**MLLT1 – Protein ENL in Homo sapiens [Q03111] (entries 1 to 186 of 373)**

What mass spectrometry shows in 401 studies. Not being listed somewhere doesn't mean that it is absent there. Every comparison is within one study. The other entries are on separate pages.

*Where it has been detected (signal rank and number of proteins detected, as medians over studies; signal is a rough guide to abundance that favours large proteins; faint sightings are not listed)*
* hESC-derived organoids — no. 1600 of 7200 (1 study)
* iPSC-derived retinal pigment epithelium — no. 1900 of 7600 (1 study)
* B cells — no. 1500 of 4900 (2 studies, 570 to 2400)
* Flp-In T-REx 293 cells — no. 2400 of 8300 (1 study)
* T-ALL cells — no. 2400 of 7500 (1 study)
* NCI-H292 cells — no. 2200 of 6000 (1 study)
* TEX cells — no. 2400 of 6800 (1 study)
* fibroblasts — no. 2600 of 7600 (1 study)
* granulosa cells — no. 2400 of 5700 (1 study)
* Ishikawa cells — no. 2600 of 6800 (1 study)
* MelJuSo cells — no. 2700 of 6700 (1 study)
* AML cells — no. 2600 of 6000 (3 studies, 1200 to 3700)
* MFM223 and MDA-MB-231 cells — no. 2800 of 6900 (1 study)
* NCI-H660 cells — no. 3300 of 9500 (1 study)
* SF188 cells — no. 1800 of 2800 (1 study)
* Flp-In 293 cells — no. 3000 of 7700 (1 study)
* SK-MEL-28 cells — no. 3600 of 11000 (1 study)
* LNCaP AI cells — no. 2900 of 6700 (1 study)
* KM12 cells — no. 2900 of 6700 (1 study)
* SUM159PT cells — no. 2900 of 6800 (2 studies, 1900 to 3900)
* EGI-1 cells — no. 2700 of 5800 (1 study)
* D283 Med cells — no. 3500 of 9600 (1 study)
* diffuse intrinsic pontine glioma cells — no. 2400 of 4100 (1 study)
* mammary epithelial and breast cancer cell lines — no. 2400 of 4300 (1 study)
* NCI-H1975 cells — no. 3300 of 7900 (1 study)
* BT-20 cells — no. 3400 of 8100 (1 study)
* blastocyst — no. 2900 of 5800 (1 study)
* cervical squamous cell carcinoma cells — no. 3000 of 6300 (1 study)
* Caco-2 cells — no. 3300 of 7400 (1 study)
* Caco-2 cells (Homo sapiens with Severe acute respiratory syndrome coronavirus 2) — no. 3300 of 7400 (1 study)
* A431 cells — no. 3400 of 8000 (2 studies, 2700 to 4200)
* iPSC-derived dopaminergic neurons — no. 3600 of 8800 (1 study)
* MV4-11 cells — no. 3200 of 6700 (5 studies, 2400 to 3600)
* PEO1 cells — no. 3100 of 6300 (1 study)
* Hep3B2.1-7 cells — no. 3200 of 6600 (1 study)
* prostate cancer cells — no. 3900 of 9600 (1 study)
* LNCaP cells — no. 3200 of 6400 (4 studies, 2300 to 3400)
* cancer cell lines — no. 3300 of 6900 (2 studies, 3000 to 3500)
* HLE-B3 cells — no. 2700 of 4600 (1 study)
* UT-7 cells — no. 3000 of 5900 (1 study)
* A375 cells — no. 3400 of 7400 (6 studies, 1400 to 4200)
* IGROV1 cells — no. 2900 of 5200 (1 study)
* MIA PaCa-2 cells — no. 3200 of 6500 (6 studies, 2400 to 4300)
* 143B cells — no. 2700 of 4500 (1 study)
* SK-N-BE(2) cells — no. 3200 of 6600 (2 studies, 2700 to 3800)
* MD55A3 cells — no. 3500 of 7700 (1 study)
* peripheral blood leukocytes — no. 2600 of 4100 (1 study)
* BT-549 cells — no. 3100 of 6100 (2 studies, 2800 to 3500)
* glioma stem cells — no. 3700 of 8500 (2 studies, 3300 to 4100)
* HMC3 cells — no. 3600 of 8100 (2 studies, 3000 to 4300)
* Ramos cells — no. 3300 of 6800 (1 study)
* naive pluripotent stem cells — no. 2700 of 4300 (1 study)
* MOLM-13 cells — no. 3600 of 7600 (2 studies, 3500 to 3600)
* OPM-2 cells — no. 3700 of 8100 (1 study)
* pericytes (Homo sapiens with Severe acute respiratory syndrome coronavirus 2) — no. 3300 of 6500 (1 study)
* BT-474 cells — no. 3200 of 6100 (3 studies, 2300 to 4200)
* SK-N-BE(2) cells (Homo sapiens with Human alphaherpesvirus 3) — no. 3100 of 5600 (1 study)
* HaCaT cells — no. 3800 of 8400 (3 studies, 3600 to 6000)
* BE(2)-C cells — no. 3100 of 5400 (2 studies, 2300 to 3900)
* LM2 cells — no. 3600 of 7400 (1 study)
* HCT116 cells — no. 3600 of 7600 (10 studies, middle half 3400 to 4200)
* HEK293T cells — no. 3500 of 7100 (18 studies, middle half 2900 to 3900)
* RD cells — no. 3700 of 7700 (2 studies, 3200 to 4100)
* soleus muscle — no. 3200 of 5800 (1 study)
* EOL-1 cells — no. 3200 of 5900 (1 study)
* HEK293A cells — no. 2800 of 4400 (1 study)
* Calu-3 cells — no. 3600 of 7400 (1 study)
* pericytes (Homo sapiens with Human immunodeficiency virus 1 with Severe acute respiratory syndrome coronavirus 2) — no. 3400 of 6500 (1 study)
* NB1 cells — no. 3900 of 8300 (2 studies, 3600 to 4200)
* Panc-1 cells — no. 3500 of 6800 (4 studies, 3200 to 5700)
* SK-MEL-2 cells — no. 3500 of 6600 (1 study)
* MM6 cells — no. 3300 of 5900 (1 study)
* OCI-AML3 cells — no. 3300 of 6000 (1 study)
* OCI-AML2 cells — no. 3100 of 5200 (2 studies, 2400 to 3800)
* EA.hy926 cells — no. 3800 of 7900 (2 studies, 3600 to 4000)
* cultured breast cell line — no. 3600 of 6900 (1 study)
* SK-MEL-147 cells — no. 3800 of 8000 (1 study)
* RS4;11 cells — no. 3300 of 5800 (1 study)
* medulloblastoma — no. 3900 of 8200 (1 study)
* NCI-H2030 cells — no. 3800 of 7900 (1 study)
* K562 cells — no. 3700 of 7200 (14 studies, middle half 3300 to 4500)
* low-grade serous ovarian carcinoma cell lines — no. 3200 of 5500 (1 study)
* medulloblastoma tumor — no. 4000 of 8300 (1 study)
* telencephalic organoids — no. 3300 of 5900 (1 study)
* Calu-3 cells (Homo sapiens with Severe acute respiratory syndrome coronavirus 2) — no. 3700 of 7400 (1 study)
* HL-60 cells — no. 3300 of 5700 (3 studies, 2600 to 3700)
* BLM cells — no. 3800 of 7700 (1 study)
* patient-derived glioblastoma cells — no. 2800 of 4100 (1 study)
* SCaBER cells — no. 3200 of 5400 (1 study)
* SH-SY5Y cells — no. 3800 of 7500 (10 studies, middle half 3700 to 4300)
* HFFF-TERT fibroblasts (Homo sapiens with Human betaherpesvirus 5) — no. 3900 of 7800 (1 study)
* 1321N1 cells — no. 4600 of 11000 (1 study)
* LPS141 cells — no. 3600 of 6600 (1 study)
* RKO cells — no. 3800 of 7300 (3 studies, 3600 to 4500)
* Kasumi-1 cells — no. 3400 of 5900 (1 study)
* SNU-423 cells — no. 3600 of 6600 (1 study)
* SK-OV-3 cells — no. 3100 of 4900 (1 study)
* MEG-01 cells — no. 3800 of 7300 (2 studies, 3200 to 4400)
* A375R cells — no. 3300 of 5600 (1 study)
* ML-2 cells — no. 3400 of 5800 (1 study)
* EBC-1 cells — no. 3700 of 7100 (1 study)
* PL-21 cells — no. 3400 of 5700 (1 study)
* iPSC-derived neurons — no. 4000 of 8100 (3 studies, 1800 to 5600)
* HEK293T cells (Homo sapiens with Severe acute respiratory syndrome coronavirus 2) — no. 3200 of 5200 (1 study)
* SaOS-2 cells — no. 3300 of 5400 (2 studies, 2500 to 4100)
* skin fibroblasts — no. 3800 of 7300 (2 studies, 3800 to 3900)
* HEK293 Flp-In cells — no. 4100 of 8400 (1 study)
* PLB-985 cells — no. 3400 of 5900 (1 study)
* HepG2 cells — no. 4100 of 8200 (9 studies, middle half 4000 to 5000)
* 22Rv1 cells — no. 3500 of 5900 (2 studies, 2700 to 4200)
* DAOY cells — no. 3800 of 7000 (1 study)
* neural progenitor cells — no. 3800 of 7300 (3 studies, 3700 to 4900)
* SW1990 cells — no. 3800 of 7000 (1 study)
* MOLT-4 cells — no. 3400 of 5600 (2 studies, 3000 to 3800)
* iPSC-derived cardiomyocytes — no. 4200 of 8600 (2 studies, 3400 to 5000)
* TIG-3 cells — no. 3700 of 6700 (1 study)
* CaOV3 cells — no. 3200 of 5000 (1 study)
* Hs 578T cells — no. 3400 of 5500 (1 study)
* T-REx-293 cells — no. 4300 of 8900 (1 study)
* pericytes — no. 3700 of 6500 (1 study)
* KCNR cells — no. 4200 of 8700 (1 study)
* MAST109 cells — no. 4300 of 8700 (1 study)
* OECM-1 cells — no. 3700 of 6700 (1 study)
* LP-1 cells — no. 4100 of 8100 (1 study)
* A2780 cells — no. 3900 of 7300 (3 studies, 3100 to 5400)
* U-87 MG cells — no. 4100 of 7900 (2 studies, 3900 to 4200)
* ES-2 cells — no. 3200 of 4800 (1 study)
* 1BR3-hTERT cells — no. 3900 of 7400 (1 study)
* T cells — no. 3400 of 5400 (1 study)
* brain organoids (Homo sapiens with Oropouche virus) — no. 3300 of 5200 (1 study)
* GP2d cells — no. 3600 of 6200 (1 study)
* HAP1 cells — no. 3900 of 7100 (9 studies, middle half 3300 to 4000)
* endothelial colony forming cells — no. 4200 of 8300 (1 study)
* GSC456 glioblastoma stem cells — no. 3900 of 7000 (1 study)
* skin tumor — no. 3700 of 6500 (1 study)
* MCF-7 cells — no. 4100 of 7800 (9 studies, middle half 3700 to 4400)
* HEK293 cells — no. 3900 of 7100 (25 studies, middle half 3300 to 4200)
* melanoma cells — no. 4000 of 7400 (1 study)
* NCI-H929 cells — no. 4300 of 8500 (1 study)
* T47D cells — no. 3400 of 5300 (2 studies, 2700 to 4100)
* differentiated neural progenitor cells — no. 3600 of 5900 (1 study)
* WM239A cells — no. 4000 of 7200 (1 study)
* induced pluripotent stem cells — no. 4200 of 7800 (8 studies, middle half 3800 to 5000)
* iPSC-derived cardiac cells — no. 3900 of 6800 (1 study)
* KG-1a cells — no. 3700 of 6000 (1 study)
* SW620 cells — no. 3900 of 6800 (3 studies, 3600 to 4300)
* PC-3 cells — no. 4100 of 7500 (4 studies, 3900 to 4800)
* lung adenocarcinoma cells — no. 4000 of 7100 (2 studies, 2500 to 5500)
* Huh7 cells (Homo sapiens with MERS coronavirus) — no. 3900 of 6900 (1 study)
* H460 cells — no. 3900 of 6500 (1 study)
* mammary xenograft tumor (Homo sapiens with Mus musculus) — no. 4300 of 8100 (1 study)
* embryoid bodies — no. 4700 of 9500 (1 study)
* JHOC-5 cells — no. 4000 of 6900 (2 studies, 3300 to 4600)
* SKM-1 cells — no. 3700 of 6000 (1 study)
* PSN1 cells — no. 4500 of 8900 (1 study)
* LX-2 cells — no. 4100 of 7300 (2 studies, 3600 to 4600)
* Panc 10.05 cells — no. 3600 of 5500 (1 study)
* Mast97 cells — no. 4500 of 8700 (1 study)
* H4 cells — no. 3400 of 5100 (1 study)
* GAMG cells — no. 4000 of 7000 (2 studies, 3900 to 4200)
* HFFF-TERT fibroblasts (Homo sapiens with human cytomegalovirus) — no. 4100 of 7300 (1 study)
* Mono-Mac-6 cells — no. 3700 of 6000 (1 study)
* U-937 cells — no. 3900 of 6400 (3 studies, 3500 to 4400)
* OVSAHO cells — no. 3400 of 5000 (1 study)
* CD4+ T cells — no. 4300 of 7700 (2 studies, 3700 to 4900)
* A549 cells — no. 4400 of 8000 (7 studies, 2300 to 6300)
* induced hepatocytes — no. 3700 of 5900 (1 study)
* ARPE-19 cells — no. 4400 of 8300 (1 study)
* U2OS cells — no. 4200 of 7400 (7 studies, 3000 to 6200)
* OVCAR-8 cells — no. 4000 of 6600 (1 study)
* colon cancer cells — no. 3900 of 6100 (1 study)
* SIG-M5 cells — no. 3800 of 5800 (1 study)
* THP-1 cells — no. 3900 of 6100 (4 studies, 2000 to 4400)
* MM.1S cells — no. 4100 of 6800 (5 studies, 3600 to 4600)
* DU145 cells — no. 3900 of 6200 (2 studies, 3600 to 4200)
* neurons — no. 3800 of 5800 (1 study)
* JJN-3 cells — no. 4600 of 8400 (1 study)
* Jurkat cells — no. 4100 of 6700 (10 studies, middle half 3700 to 4400)
* cancer-associated fibroblasts — no. 4100 of 6700 (2 studies)
* A-498 cells — no. 4300 of 7400 (1 study)
* OCI-Ly1 cells — no. 4500 of 7900 (1 study)
* Merkel cell carcinoma xenograft tumor (Homo sapiens with Mus musculus) — no. 5200 of 11000 (1 study)
* dermal fibroblasts — no. 4000 of 6400 (3 studies, 2300 to 5400)
* MDA-MB-231 cells — no. 3800 of 5700 (11 studies, middle half 2900 to 4400)
* ME-1 cells — no. 3800 of 5800 (1 study)
* OCI-AML5 cells — no. 3900 of 5900 (1 study)